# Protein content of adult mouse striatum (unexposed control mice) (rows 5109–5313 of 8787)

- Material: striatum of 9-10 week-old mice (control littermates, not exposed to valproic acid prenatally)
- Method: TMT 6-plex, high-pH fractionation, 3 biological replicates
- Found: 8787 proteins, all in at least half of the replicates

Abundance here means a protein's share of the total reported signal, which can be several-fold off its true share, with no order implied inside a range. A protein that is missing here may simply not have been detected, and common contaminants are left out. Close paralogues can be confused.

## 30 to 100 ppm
gene	protein_id	description
Abcg2	Q7TMS5	Broad substrate specificity ATP-binding cassette transporter ABCG2
Acot8	P58137	Acyl-coenzyme A thioesterase 8
Adora2a	Q60613	Adenosine receptor A2a
Ahdc1	Q6PAL7	Transcription factor Gibbin
Ahsa2	Q8N9S3	Activator of 90 kDa heat shock protein ATPase homolog 2
Alkbh5	Q3TSG4	RNA demethylase ALKBH5
Amfr	Q9R049	E3 ubiquitin-protein ligase AMFR
Anp32e	P97822	Acidic leucine-rich nuclear phosphoprotein 32 family member E
Arhgap27	A2AB59	Rho GTPase-activating protein 27
Arhgef10l	A2AWP8	Rho guanine nucleotide exchange factor 10-like protein
Ark2n	Q8BH50	Protein ARK2N
Arrb2	Q91YI4	Beta-arrestin-2
Atp2a3	Q64518	Sarcoplasmic/endoplasmic reticulum calcium ATPase 3
Bcar3	Q9QZK2	Breast cancer anti-estrogen resistance protein 3 homolog
Cacng4	Q9JJV4	Voltage-dependent calcium channel gamma-4 subunit
Cdh4	P39038	Cadherin-4
Commd10	Q8JZY2	COMM domain-containing protein 10
Coq8b	Q566J8	Atypical kinase COQ8B, mitochondrial
Crip1	P63254	Cysteine-rich protein 1
Cstb	Q62426	Cystatin-B
Cstf1	Q99LC2	Cleavage stimulation factor subunit 1
Dcaf6	Q9DC22	DDB1- and CUL4-associated factor 6
Dlc1	Q9R0Z9	Rho GTPase-activating protein 7
Dpp7	Q9ET22	Dipeptidyl peptidase 2
Dvl1	P51141	Segment polarity protein dishevelled homolog DVL-1
Eps8l2	Q99K30	Epidermal growth factor receptor kinase substrate 8-like protein 2
Etnppl	Q8BWU8	Ethanolamine-phosphate phospho-lyase
Exosc6	Q8BTW3	Exosome complex component MTR3
F3	P20352	Tissue factor
F8a1	Q00558	40-kDa huntingtin-associated protein
Fbxl4	Q8BH70	F-box/LRR-repeat protein 4
Flrt2	Q8BLU0	Leucine-rich repeat transmembrane protein FLRT2
Gan	Q8CA72	Gigaxonin
Glrx	Q9QUH0	Glutaredoxin-1
GOLGA7B	Q9D428	Golgin subfamily A member 7B
Gpalpp1	Q69ZC8	GPALPP motifs-containing protein 1
Gpkow	Q56A08	G-patch domain and KOW motifs-containing protein
Gusb	P12265	Beta-glucuronidase
Ibtk	Q6ZPR6	Inhibitor of Bruton tyrosine kinase
Ilvbl	Q8BU33	2-hydroxyacyl-CoA lyase 2
Irak1	Q62406	Interleukin-1 receptor-associated kinase 1
Itfg1	Q99KW9	T-cell immunomodulatory protein
Kank4	Q6P9J5	KN motif and ankyrin repeat domain-containing protein 4
Kdm3b	Q6ZPY7	Lysine-specific demethylase 3B
Kpna4	O35343	Importin subunit alpha-3
Lpl	P11152	Lipoprotein lipase
Man1a1	P45700	Mannosyl-oligosaccharide 1,2-alpha-mannosidase IA
Mbd2	Q9Z2E1	Methyl-CpG-binding domain protein 2
Meak7	Q8K0P3	MTOR-associated protein MEAK7
Med17	Q8VCD5	Mediator of RNA polymerase II transcription subunit 17
Mfsd4a	Q6PDC8	Major facilitator superfamily domain-containing protein 4A
Mix23	Q8R3Q6	Protein MIX23
Mrpl50	Q8VDT9	Large ribosomal subunit protein mL50
Mrps16	Q9CPX7	Small ribosomal subunit protein bS16m
Mtrf1	Q8K126	Peptide chain release factor 1, mitochondrial
Mycbp	Q9EQS3	c-Myc-binding protein
N4bp3	Q8C7U1	NEDD4-binding protein 3
Naa30	Q8CES0	N-alpha-acetyltransferase 30
Nmnat3	Q99JR6	Nicotinamide/nicotinic acid mononucleotide adenylyltransferase 3
Npas2	P97460	Neuronal PAS domain-containing protein 2
Nup58	Q8R332	Nucleoporin p58/p45
Pcnt	P48725	Pericentrin
Pet100	P0DJE0	Protein PET100 homolog, mitochondrial
Phex	P70669	Phosphate-regulating neutral endopeptidase PHEX
Pja2	Q80U04	E3 ubiquitin-protein ligase Praja-2
Plekho2	Q8K124	Pleckstrin homology domain-containing family O member 2
Pold3	Q9EQ28	DNA polymerase delta subunit 3
Polr2h	Q923G2	DNA-directed RNA polymerases I, II, and III subunit RPABC3
Polr3e	Q9CZT4	DNA-directed RNA polymerase III subunit RPC5
Ptpru	B1AUH1	Receptor-type tyrosine-protein phosphatase U
Q922M7	Q922M7	Ashwin
Rai14	Q9EP71	Ankycorbin
Rdh13	Q8CEE7	Retinol dehydrogenase 13
Rpl7l1	Q9D8M4	Large ribosomal subunit protein uL30-like 1
Rps15	P62843	Small ribosomal subunit protein uS19
Rpusd3	Q14AI6	Mitochondrial mRNA pseudouridine synthase Rpusd3
Sanbr	Q68FF0	SANT and BTB domain regulator of class switch recombination
Scn3b	Q8BHK2	Sodium channel regulatory subunit beta-3
Scrg1	O88745	Scrapie-responsive protein 1
Scube1	Q6NZL8	Signal peptide, CUB and EGF-like domain-containing protein 1
Sdc3	Q64519	Syndecan-3
Serinc5	Q8BHJ6	Serine incorporator 5
Serpini1	O35684	Neuroserpin
Sil1	Q9EPK6	Nucleotide exchange factor SIL1
Slc14a1	Q8VHL0	Urea transporter 1
Slc23a2	Q9EPR4	Solute carrier family 23 member 2
Slc25a16	Q8C0K5	Solute carrier family 25 member 16
Slc35d3	Q8BGF8	Solute carrier family 35 member D3
Smyd3	Q9CWR2	Histone-lysine N-methyltransferase SMYD3
Snrpg	P62309	Small nuclear ribonucleoprotein G
Spred3	Q6P6N5	Sprouty-related, EVH1 domain-containing protein 3
Ssr2	Q9CPW5	Translocon-associated protein subunit beta
Sts	P50427	Steryl-sulfatase
Stx18	Q8VDS8	Syntaxin-18
Tango2	P54797	Transport and Golgi organization 2 homolog
Tatdn1	Q6P8M1	Deoxyribonuclease TATDN1
Thnsl2	Q80W22	Threonine synthase-like 2
Thra	P63058	Thyroid hormone receptor alpha
Thtpa	Q8JZL3	Thiamine-triphosphatase
Timm10b	Q9WV96	Mitochondrial import inner membrane translocase subunit Tim10 B
Timm8b	P62077	Mitochondrial import inner membrane translocase subunit Tim8 B
Tk2	Q9R088	Thymidine kinase 2, mitochondrial
Tmem63a	Q91YT8	Mechanosensitive cation channel TMEM63A
Trak1	Q6PD31	Trafficking kinesin-binding protein 1
Trappc2l	Q9JME7	Trafficking protein particle complex subunit 2-like protein
Trpc3	Q9QZC1	Short transient receptor potential channel 3
Ttc9c	Q810A3	Tetratricopeptide repeat protein 9C
Ttyh2	Q3TH73	Protein tweety homolog 2
Tub	P50586	Tubby protein
Tulp4	Q9JIL5	Tubby-related protein 4
Ubl3	Q9Z2M6	Ubiquitin-like protein 3
Usp29	Q9ES63	Ubiquitin carboxyl-terminal hydrolase 29
Vps37a	Q8CHS8	Vacuolar protein sorting-associated protein 37A
Vps37b	Q8R0J7	Vacuolar protein sorting-associated protein 37B
Wdr20	Q9D5R2	WD repeat-containing protein 20
Wdr45b	Q9CR39	WD repeat domain phosphoinositide-interacting protein 3
Xpo4	Q9ESJ0	Exportin-4

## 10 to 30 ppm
gene_name	accession	protein_name
Actr8	Q8R2S9	Actin-related protein 8
Adam17	Q9Z0F8	Disintegrin and metalloproteinase domain-containing protein 17
Adora1	Q60612	Adenosine receptor A1
Aifm2	Q8BUE4	Ferroptosis suppressor protein 1
Arih2	Q9Z1K6	E3 ubiquitin-protein ligase ARIH2
Atg4c	Q811C2	Cysteine protease ATG4C
Aven	Q9D9K3	Cell death regulator Aven
C2cd2	E9Q3C1	C2 domain-containing protein 2
Cand2	Q6ZQ73	Cullin-associated NEDD8-dissociated protein 2
Ciao1	Q99KN2	Probable cytosolic iron-sulfur protein assembly protein CIAO1
Commd2	Q8BXC6	COMM domain-containing protein 2
Cox19	Q8K0C8	Cytochrome c oxidase assembly protein COX19
Cpeb3	Q7TN99	Cytoplasmic polyadenylation element-binding protein 3
Cstpp1	Q8BHR8	Centriolar satellite-associated tubulin polyglutamylase complex regulator 1
Cul7	Q8VE73	Cullin-7
Custos	Q3UY34	Protein CUSTOS
Cwf19l1	Q8CI33	CWF19-like protein 1
Cybc1	Q3TYS2	Cytochrome b-245 chaperone 1
Cyp7b1	Q60991	Cytochrome P450 7B1
Dad1	P61804	Dolichyl-diphosphooligosaccharide--protein glycosyltransferase subunit DAD1
Dcun1d2	Q8BZJ7	DCN1-like protein 2
Ddn	Q80TS7	Dendrin
Dpy19l1	A6X919	Protein C-mannosyl-transferase DPY19L1
Dr1	Q91WV0	Protein Dr1
Fbxo4	Q8CHQ0	F-box only protein 4
Fdx1	P46656	Adrenodoxin, mitochondrial
Fhip2b	Q80YR2	FHF complex subunit HOOK-interacting protein 2B
Foxp1	P58462	Forkhead box protein P1
Gga2	Q6P5E6	ADP-ribosylation factor-binding protein GGA2
Gid8	Q9D7M1	Glucose-induced degradation protein 8 homolog
Glb1	P23780	Beta-galactosidase
Gpaa1	Q9WTK3	GPI-anchor transamidase component GPAA1
Gprc5b	Q923Z0	G-protein coupled receptor family C group 5 member B
Hltf	Q6PCN7	Helicase-like transcription factor
Ica1l	Q3TY65	Islet cell autoantigen 1-like protein
Idi1	P58044	Isopentenyl-diphosphate Delta-isomerase 1
Itpk1	Q8BYN3	Inositol-tetrakisphosphate 1-kinase
Kat2a	Q9JHD2	Histone acetyltransferase KAT2A
Klhdc7a	A2APT9	Kelch domain-containing protein 7A
Klhl36	Q8R124	Kelch-like protein 36
Lamtor1	Q9CQ22	Ragulator complex protein LAMTOR1
Map2k5	Q9WVS7	Dual specificity mitogen-activated protein kinase kinase 5
Mboat2	Q8R3I2	Membrane-bound glycerophospholipid O-acyltransferase 2
Med23	Q80YQ2	Mediator of RNA polymerase II transcription subunit 23
Mkln1	O89050	Muskelin
Mkrn2	Q9ERV1	E3 ubiquitin-protein ligase makorin-2
Mrm3	Q5ND52	rRNA methyltransferase 3, mitochondrial
Mtfp1	Q9CRB8	Mitochondrial fission process protein 1
Mtmr14	Q8VEL2	Phosphatidylinositol-3,5-bisphosphate 3-phosphatase MTMR14
Mtmr3	Q8K296	Phosphatidylinositol-3,5-bisphosphate 3-phosphatase MTMR3
Nap1l5	Q9JJF0	Nucleosome assembly protein 1-like 5
Ndn	P25233	Necdin
Ndufaf3	Q9JKL4	NADH dehydrogenase [ubiquinone] 1 alpha subcomplex assembly factor 3
Nos1ap	Q9D3A8	Carboxyl-terminal PDZ ligand of neuronal nitric oxide synthase protein
Notch1	Q01705	Neurogenic locus notch homolog protein 1
Nr2c2	P49117	Nuclear receptor subfamily 2 group C member 2
Nubp1	Q9R060	Cytosolic Fe-S cluster assembly factor NUBP1
Nudcd2	Q9CQ48	NudC domain-containing protein 2
Parn	Q8VDG3	Poly(A)-specific ribonuclease PARN
Pdcl3	Q8BVF2	Phosducin-like protein 3
Plekhm3	Q8BM47	Pleckstrin homology domain-containing family M member 3
Pnisr	A2AJT4	Arginine/serine-rich protein PNISR
Pnkd	Q69ZP3	Probable thioesterase PNKD
Ppp1r16a	Q923M0	Protein phosphatase 1 regulatory subunit 16A
Psmg2	Q9EST4	Proteasome assembly chaperone 2
Ptp4a1	Q63739	Protein tyrosine phosphatase type IVA 1
Pum2	Q80U58	Pumilio homolog 2
Q8R092	Q8R092	Protein C1orf43 homolog
Qrich1	Q3UA37	Transcriptional regulator QRICH1
Rcor1	Q8CFE3	REST corepressor 1
Rfesd	Q8K2P6	Rieske domain-containing protein
Rnf181	Q9CY62	E3 ubiquitin-protein ligase RNF181
Saraf	Q8R3Q0	Store-operated calcium entry-associated regulatory factor
Scpep1	Q920A5	Retinoid-inducible serine carboxypeptidase
Sec11a	Q9R0P6	Signal peptidase complex catalytic subunit SEC11A
Sfr1	Q8BP27	Swi5-dependent recombination DNA repair protein 1 homolog
Sik2	Q8CFH6	Serine/threonine-protein kinase SIK2
Sipa1	P46062	Signal-induced proliferation-associated protein 1
Slc6a4	Q60857	Sodium-dependent serotonin transporter
Ssh3	Q8K330	Protein phosphatase Slingshot homolog 3
Stat6	P52633	Signal transducer and transcription activator 6
Steep1	Q8VDP2	STING ER exit protein
Sumo3	Q9Z172	Small ubiquitin-related modifier 3
Tmem19	Q91W52	Transmembrane protein 19
Vamp1	Q62442	Vesicle-associated membrane protein 1
Vav1	P27870	Proto-oncogene vav
Vma22	Q8VE99	Vacuolar ATPase assembly protein VMA22
Ybx1	P62960	Y-box-binding protein 1